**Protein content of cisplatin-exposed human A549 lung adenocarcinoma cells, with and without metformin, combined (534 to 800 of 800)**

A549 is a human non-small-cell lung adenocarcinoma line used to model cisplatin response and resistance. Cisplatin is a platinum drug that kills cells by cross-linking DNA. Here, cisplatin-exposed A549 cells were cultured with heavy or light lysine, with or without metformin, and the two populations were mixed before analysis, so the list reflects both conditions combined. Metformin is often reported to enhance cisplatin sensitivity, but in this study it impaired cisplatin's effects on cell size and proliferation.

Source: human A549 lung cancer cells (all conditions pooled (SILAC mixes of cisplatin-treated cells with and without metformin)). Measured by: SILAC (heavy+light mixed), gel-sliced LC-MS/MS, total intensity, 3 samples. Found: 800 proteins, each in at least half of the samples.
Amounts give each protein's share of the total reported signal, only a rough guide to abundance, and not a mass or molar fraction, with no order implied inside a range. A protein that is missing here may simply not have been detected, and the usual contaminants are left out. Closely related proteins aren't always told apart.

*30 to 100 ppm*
ACTR3 (Actin-related protein 3) [P61158]; ADAR (Double-stranded RNA-specific adenosine deaminase) [P55265]; AIMP1 (Aminoacyl tRNA synthase complex-interacting multifunctional protein 1) [Q12904]; ALDH7A1 (Alpha-aminoadipic semialdehyde dehydrogenase) [P49419]; AP2A1 (AP-2 complex subunit alpha-1) [O95782]; ARPC4 (Actin-related protein 2/3 complex subunit 4) [P59998]; ATP5PB (ATP synthase peripheral stalk subunit b, mitochondrial) [P24539]; BUB3 (Mitotic checkpoint protein BUB3) [O43684]; CAPN1 (Calpain-1 catalytic subunit) [P07384]; CCAR1 (Cell division cycle and apoptosis regulator protein 1) [Q8IX12]; CDC37 (Hsp90 co-chaperone Cdc37) [Q16543]; CHORDC1 (Cysteine and histidine-rich domain-containing protein 1) [Q9UHD1]; COPZ1 (Coatomer subunit zeta-1) [P61923]; CPD (Carboxypeptidase D) [O75976]; CTNNA1/CTNNA2 (Catenin alpha-1) [P35221]; CTSA (Lysosomal protective protein) [P10619]; CTTN (Src substrate cortactin) [Q14247]; DARS1 (Aspartate--tRNA ligase, cytoplasmic) [P14868]; DDB2 (DNA damage-binding protein 2) [Q92466]; DDX46 (Probable ATP-dependent RNA helicase DDX46) [Q7L014]; DDX6 (Probable ATP-dependent RNA helicase DDX6) [P26196]; DPP3 (Dipeptidyl peptidase 3) [Q9NY33]; DUSP3 (Dual specificity protein phosphatase 3) [P51452]; EIF5B (Eukaryotic translation initiation factor 5B) [O60841]; EWSR1 (RNA-binding protein EWS) [Q01844]; FH (Fumarate hydratase, mitochondrial) [P07954]; FLII (Protein flightless-1 homolog) [Q13045]; GCLM (Glutamate--cysteine ligase regulatory subunit) [P48507].
GLB1 (Beta-galactosidase) [P16278]; GLRX3 (Glutaredoxin-3) [O76003]; HMGB2 (High mobility group protein B2) [P26583]; HNRNPA3 (Heterogeneous nuclear ribonucleoprotein A3) [P51991]; HNRNPF (Heterogeneous nuclear ribonucleoprotein F) [P52597]; HPRT1/PRTFDC1 (Hypoxanthine-guanine phosphoribosyltransferase) [P00492]; IDH2 (Isocitrate dehydrogenase [NADP], mitochondrial) [P48735]; ITGAV (Integrin alpha-V) [P06756]; ITPA (Inosine triphosphate pyrophosphatase) [Q9BY32]; LONP1 (Lon protease homolog, mitochondrial) [P36776]; MOB1A/MOB1B (MOB kinase activator 1A) [Q9H8S9]; PALLD (Palladin) [Q8WX93]; PARP1 (Poly [ADP-ribose] polymerase 1) [P09874]; PDHB (Pyruvate dehydrogenase E1 component subunit beta, mitochondrial) [P11177]; PFAS (Phosphoribosylformylglycinamidine synthase) [O15067]; PRDX5 (Peroxiredoxin-5, mitochondrial) [P30044]; PSMD13 (26S proteasome non-ATPase regulatory subunit 13) [Q9UNM6]; RAD50 (DNA repair protein RAD50) [Q92878]; RNF213 (E3 ubiquitin-protein ligase RNF213) [Q63HN8]; RNH1 (Ribonuclease inhibitor) [P13489]; RPA2 (Replication protein A 32 kDa subunit) [P15927]; RTRAF (RNA transcription, translation and transport factor protein) [Q9Y224]; SEPTIN11 (Septin-11) [Q9NVA2]; SKIC3 (Superkiller complex protein 3) [Q6PGP7]; SKP1 (S-phase kinase-associated protein 1) [P63208]; SNX3 (Sorting nexin-3) [O60493]; SRRT (Serrate RNA effector molecule homolog) [Q9BXP5]; TBCD (Tubulin-specific chaperone D) [Q9BTW9].
TGOLN2 (Trans-Golgi network integral membrane protein 2) [O43493]; TMED4 (Transmembrane emp24 domain-containing protein 4) [Q7Z7H5]; TPM1 (Tropomyosin alpha-1 chain) [P09493]; UBA6 (Ubiquitin-like modifier-activating enzyme 6) [A0AVT1]; UBE2L3 (Ubiquitin-conjugating enzyme E2 L3) [P68036]; UGGT1 (UDP-glucose:glycoprotein glucosyltransferase 1) [Q9NYU2]; VAPA (Vesicle-associated membrane protein-associated protein A) [Q9P0L0].

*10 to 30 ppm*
AASDHPPT (L-aminoadipate-semialdehyde dehydrogenase-phosphopantetheinyl transferase) [Q9NRN7]; ABCC3 (ATP-binding cassette sub-family C member 3) [O15438]; ABCE1 (ATP-binding cassette sub-family E member 1) [P61221]; ACAA2 (3-ketoacyl-CoA thiolase, mitochondrial) [P42765]; ACBD3 (Golgi resident protein GCP60) [Q9H3P7]; ADSL (Adenylosuccinate lyase) [P30566]; AGPS (Alkyldihydroxyacetonephosphate synthase, peroxisomal) [O00116]; ALDH4A1 (Delta-1-pyrroline-5-carboxylate dehydrogenase, mitochondrial) [P30038]; ARF6 (ADP-ribosylation factor 6) [P62330]; ARHGEF1 (Rho guanine nucleotide exchange factor 1) [Q92888]; ATP5PD (ATP synthase peripheral stalk subunit d, mitochondrial) [O75947]; ATXN2L (Ataxin-2-like protein) [Q8WWM7]; BAG3 (BAG family molecular chaperone regulator 3) [O95817]; BROX (BRO1 domain-containing protein BROX) [Q5VW32]; CA12 (Carbonic anhydrase 12) [O43570]; CAST (Calpastatin) [P20810]; CCT2 (T-complex protein 1 subunit beta) [P78371]; CDV3 (Protein CDV3 homolog) [Q9UKY7]; CHMP1B (Charged multivesicular body protein 1b) [Q7LBR1]; CLINT1 (Clathrin interactor 1) [Q14677]; CLIP1 (CAP-Gly domain-containing linker protein 1) [P30622]; CMPK1 (UMP-CMP kinase) [P30085]; CSDE1 (Cold shock domain-containing protein E1) [O75534]; CYFIP1 (Cytoplasmic FMR1-interacting protein 1) [Q7L576]; CYP24A1 (1,25-dihydroxyvitamin D(3) 24-hydroxylase, mitochondrial) [Q07973].
DARS2 (Aspartate--tRNA ligase, mitochondrial) [Q6PI48]; DDX3X/DDX3Y (ATP-dependent RNA helicase DDX3X) [O00571]; DNAJA2 (DnaJ homolog subfamily A member 2) [O60884]; DSTN (Destrin) [P60981]; DTYMK (Thymidylate kinase) [P23919]; DYNC1LI2 (Cytoplasmic dynein 1 light intermediate chain 2) [O43237]; EIF2B1 (Translation initiation factor eIF2B subunit alpha) [Q14232]; EIF3B (Eukaryotic translation initiation factor 3 subunit B) [P55884]; EIF3G (Eukaryotic translation initiation factor 3 subunit G) [O75821]; EIF3I (Eukaryotic translation initiation factor 3 subunit I) [Q13347]; EIF4B (Eukaryotic translation initiation factor 4B) [P23588]; EIF4G2 (Eukaryotic translation initiation factor 4 gamma 2) [P78344]; EIF5 (Eukaryotic translation initiation factor 5) [P55010]; EPB41L1 (Band 4.1-like protein 1) [Q9H4G0]; FAM3C (Protein FAM3C) [Q92520]; FEN1 (Flap endonuclease 1) [P39748]; FKBP10 (Peptidyl-prolyl cis-trans isomerase FKBP10) [Q96AY3]; FMC1/LUC7L2 (Protein FMC1 homolog) [Q96HJ9]; FN3KRP (Ketosamine-3-kinase) [Q9HA64]; GAPVD1 (GTPase-activating protein and VPS9 domain-containing protein 1) [Q14C86]; GDI1 (Rab GDP dissociation inhibitor alpha) [P31150]; GFM1 (Elongation factor G, mitochondrial) [Q96RP9]; GGCT (Gamma-glutamylcyclotransferase) [O75223]; GGH (Gamma-glutamyl hydrolase) [Q92820]; GOLGB1 (Golgin subfamily B member 1) [Q14789].
GOT1 (Aspartate aminotransferase, cytoplasmic) [P17174]; GOT2 (Aspartate aminotransferase, mitochondrial) [P00505]; GRPEL1 (GrpE protein homolog 1, mitochondrial) [Q9HAV7]; GSS (Glutathione synthetase) [P48637]; H1-0 (Histone H1.0) [P07305]; HACD3 (Very-long-chain (3R)-3-hydroxyacyl-CoA dehydratase 3) [Q9P035]; HARS1 (Histidine--tRNA ligase, cytoplasmic) [P12081]; HIKESHI (Protein Hikeshi) [Q53FT3]; HM13 (Signal peptide peptidase) [Q8TCT9]; HMGCL (Hydroxymethylglutaryl-CoA lyase, mitochondrial) [P35914]; HNRNPL (Heterogeneous nuclear ribonucleoprotein L) [P14866]; HSPH1 (Heat shock protein 105 kDa) [Q92598]; HUWE1 (E3 ubiquitin-protein ligase HUWE1) [Q7Z6Z7]; ILF2 (Interleukin enhancer-binding factor 2) [Q12905]; IMPA1 (Inositol monophosphatase 1) [P29218]; ITGA2 (Integrin alpha-2) [P17301]; JUP (Junction plakoglobin) [P14923]; KARS1 (Lysine--tRNA ligase) [Q15046]; KHDRBS1 (KH domain-containing, RNA-binding, signal transduction-associated protein 1) [Q07666]; LARS1 (Leucine--tRNA ligase, cytoplasmic) [Q9P2J5]; LRP1 (Prolow-density lipoprotein receptor-related protein 1) [Q07954]; MACF1 (Microtubule-actin cross-linking factor 1, isoforms 1/2/3/4/5) [Q9UPN3]; MLEC (Malectin) [Q14165]; MRPL11 (Large ribosomal subunit protein uL11m) [Q9Y3B7]; MYO1B (Unconventional myosin-Ib) [O43795].
NARS1 (Asparagine--tRNA ligase, cytoplasmic) [O43776]; NHLRC2 (NHL repeat-containing protein 2) [Q8NBF2]; NSDHL (Sterol-4-alpha-carboxylate 3-dehydrogenase, decarboxylating) [Q15738]; NSUN2 (RNA cytosine C(5)-methyltransferase NSUN2) [Q08J23]; OGDH (2-oxoglutarate dehydrogenase complex component E1) [Q02218]; PAFAH1B3 (Platelet-activating factor acetylhydrolase IB subunit alpha1) [Q15102]; PAPSS2 (Bifunctional 3'-phosphoadenosine 5'-phosphosulfate synthase 2) [O95340]; PCMT1 (Protein-L-isoaspartate(D-aspartate) O-methyltransferase) [P22061]; PGRMC1 (Membrane-associated progesterone receptor component 1) [O00264]; PICALM (Phosphatidylinositol-binding clathrin assembly protein) [Q13492]; PLAA (Phospholipase A-2-activating protein) [Q9Y263]; PRPF40A (Pre-mRNA-processing factor 40 homolog A) [O75400]; PSMB4 (Proteasome subunit beta type-4) [P28070]; PSMD1 (26S proteasome non-ATPase regulatory subunit 1) [Q99460]; PSMD4 (26S proteasome non-ATPase regulatory subunit 4) [P55036]; PSMD6 (26S proteasome non-ATPase regulatory subunit 6) [Q15008]; PSME3 (Proteasome activator complex subunit 3) [P61289]; PTMA (Prothymosin alpha) [P06454]; PYM1 (Partner of Y14 and mago) [Q9BRP8]; RAB1A (Ras-related protein Rab-1A) [P62820]; RBBP7/RBBP4 (Histone-binding protein RBBP7) [Q16576]; RDH11 (Retinol dehydrogenase 11) [Q8TC12]; RETSAT (All-trans-retinol 13,14-reductase) [Q6NUM9]; RO60 (RNA-binding protein RO60) [P10155]; RPS10P5/RPS10 (Putative ribosomal protein eS10-like) [Q9NQ39].
RPS13 (Small ribosomal subunit protein uS15) [P62277]; RPS24 (Small ribosomal subunit protein eS24) [P62847]; RPS6 (Small ribosomal subunit protein eS6) [P62753]; SDSL (Serine dehydratase-like) [Q96GA7]; SEC31A (Protein transport protein Sec31A) [O94979]; SF3B3 (Splicing factor 3B subunit 3) [Q15393]; STAU1 (Double-stranded RNA-binding protein Staufen homolog 1) [O95793]; STMN1 (Stathmin) [P16949]; SUPT16H (FACT complex subunit SPT16) [Q9Y5B9]; SYNGR2 (Synaptogyrin-2) [O43760]; TIMM50 (Mitochondrial import inner membrane translocase subunit TIM50) [Q3ZCQ8]; TIPRL (TIP41-like protein) [O75663]; TKFC (Triokinase/FMN cyclase) [Q3LXA3]; TM9SF3 (Transmembrane 9 superfamily member 3) [Q9HD45]; TMCO1 (Calcium load-activated calcium channel) [Q9UM00]; TMED10 (Transmembrane emp24 domain-containing protein 10) [P49755]; TNS4 (Tensin-4) [Q8IZW8]; TOMM70 (Mitochondrial import receptor subunit TOM70) [O94826]; TOP1 (DNA topoisomerase 1) [P11387]; TPR (Nucleoprotein TPR) [P12270]; TUBB2A/TUBB2B (Tubulin beta-2A chain) [Q13885]; TXNDC12 (Thioredoxin domain-containing protein 12) [O95881]; U2AF2 (Splicing factor U2AF 65 kDa subunit) [P26368]; UBE2NL/UBE2N (Putative ubiquitin-conjugating enzyme E2 N-like) [Q5JXB2]; UBQLN2 (Ubiquilin-2) [Q9UHD9].
UQCRC2 (Cytochrome b-c1 complex subunit 2, mitochondrial) [P22695]; USP14 (Ubiquitin carboxyl-terminal hydrolase 14) [P54578]; VARS1 (Valine--tRNA ligase) [P26640]; VDAC1 (Non-selective voltage-gated ion channel VDAC1) [P21796]; VPS35 (Vacuolar protein sorting-associated protein 35) [Q96QK1]; YARS1 (Tyrosine--tRNA ligase, cytoplasmic) [P54577]; YLPM1 (YLP motif-containing protein 1) [P49750]; YWHAH (14-3-3 protein eta) [Q04917].

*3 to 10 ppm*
ADK (Adenosine kinase) [P55263]; AIMP2 (Aminoacyl tRNA synthase complex-interacting multifunctional protein 2) [Q13155]; ALDH6A1 (Methylmalonate-semialdehyde/malonate-semialdehyde dehydrogenase [acylating], mitochondrial) [Q02252]; CACYBP (Calcyclin-binding protein) [Q9HB71]; CHP1 (Calcineurin B homologous protein 1) [Q99653]; CYB5A (Cytochrome b5) [P00167]; DCTN1 (Dynactin subunit 1) [Q14203]; DIAPH1 (Protein diaphanous homolog 1) [O60610]; DNM1L (Dynamin-1-like protein) [O00429]; ECPAS (Proteasome adapter and scaffold protein ECM29) [Q5VYK3]; EEF1E1 (Eukaryotic translation elongation factor 1 epsilon-1) [O43324]; EIF2S1 (Eukaryotic translation initiation factor 2 subunit 1) [P05198]; EML4 (Echinoderm microtubule-associated protein-like 4) [Q9HC35]; GEMIN5 (Gem-associated protein 5) [Q8TEQ6]; GPC1 (Glypican-1) [P35052]; HIBCH (3-hydroxyisobutyryl-CoA hydrolase, mitochondrial) [Q6NVY1]; HMGB3 (High mobility group protein B3) [O15347]; HMGN1 (Non-histone chromosomal protein HMG-14) [P05114]; HNRNPLL (Heterogeneous nuclear ribonucleoprotein L-like) [Q8WVV9]; IPO11 (Importin-11) [Q9UI26]; LETM1 (Mitochondrial proton/calcium exchanger protein) [O95202].
LRRC20 (Leucine-rich repeat-containing protein 20) [Q8TCA0]; LSM12 (Protein LSM12) [Q3MHD2]; MCTS1 (Malignant T-cell-amplified sequence 1) [Q9ULC4]; MRPL46 (Large ribosomal subunit protein mL46) [Q9H2W6]; MYL6B/MYL6 (Myosin light chain 6B) [P14649]; MYO6 (Unconventional myosin-VI) [Q9UM54]; NOMO2/NOMO1/NOMO3 (BOS complex subunit NOMO2) [Q5JPE7]; NUCB2 (Nucleobindin-2) [P80303]; PFDN2 (Prefoldin subunit 2) [Q9UHV9]; PNPO (Pyridoxine-5'-phosphate oxidase) [Q9NVS9]; PRPS1/PRPS1L1 (Ribose-phosphate pyrophosphokinase 1) [P60891]; RAB8A (Ras-related protein Rab-8A) [P61006]; RBM26 (RNA-binding protein 26) [Q5T8P6]; RHOG (Rho-related GTP-binding protein RhoG) [P84095]; RPS14 (Small ribosomal subunit protein uS11) [P62263]; RPS15A (Small ribosomal subunit protein uS8) [P62244]; RPS5 (Small ribosomal subunit protein uS7) [P46782]; SERBP1 (SERPINE1 mRNA-binding protein 1) [Q8NC51]; SLC1A5 (Neutral amino acid transporter B(0)) [Q15758]; SRP19 (Signal recognition particle 19 kDa protein) [P09132]; TCEA1 (Transcription elongation factor A protein 1) [P23193].
TMEM109 (Voltage-gated monoatomic cation channel TMEM109) [Q9BVC6]; TPP2 (Tripeptidyl-peptidase 2) [P29144]; U2AF1/U2AF1L4 (Splicing factor U2AF 35 kDa subunit) [Q01081].

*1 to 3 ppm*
ADI1 (Acireductone dioxygenase) [Q9BV57]; ATP13A1 (Endoplasmic reticulum transmembrane helix translocase) [Q9HD20]; C3 (Complement C3) [P01024]; COPS3 (COP9 signalosome complex subunit 3) [Q9UNS2]; DRAP1 (Dr1-associated corepressor) [Q14919]; EIF3H (Eukaryotic translation initiation factor 3 subunit H) [O15372]; GLTP (Glycolipid transfer protein) [Q9NZD2]; H1-10 (Histone H1.10) [Q92522]; HDDC3 (Guanosine-3',5'-bis(diphosphate) 3'-pyrophosphohydrolase MESH1) [Q8N4P3].
HPCAL1/HPCA/NCALD (Hippocalcin-like protein 1) [P37235]; NAA50 (N-alpha-acetyltransferase 50) [Q9GZZ1]; NANS (N-acetylneuraminate-9-phosphate synthase) [Q9NR45]; PNP (Purine nucleoside phosphorylase) [P00491]; PPFIA1 (Liprin-alpha-1) [Q13136]; RANBP2 (E3 SUMO-protein ligase RanBP2) [P49792]; RBMXL2/RBMX/RBMXL1/… (RNA-binding motif protein, X-linked-like-2) [O75526]; SLC12A2 (Solute carrier family 12 member 2) [P55011]; TAGLN (Transgelin) [Q01995].
YBX3 (Y-box-binding protein 3) [P16989].

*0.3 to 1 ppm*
FERMT2 (Fermitin family homolog 2) [Q96AC1]; METTL1 (tRNA (guanine-N(7)-)-methyltransferase) [Q9UBP6]; NT5C2 (Cytosolic purine 5'-nucleotidase) [P49902]; PDXK (Pyridoxal kinase) [O00764]; STT3A (Dolichyl-diphosphooligosaccharide--protein glycosyltransferase subunit STT3A) [P46977].

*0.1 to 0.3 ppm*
COQ9 (Ubiquinone biosynthesis protein COQ9, mitochondrial) [O75208]; CUL2 (Cullin-2) [Q13617].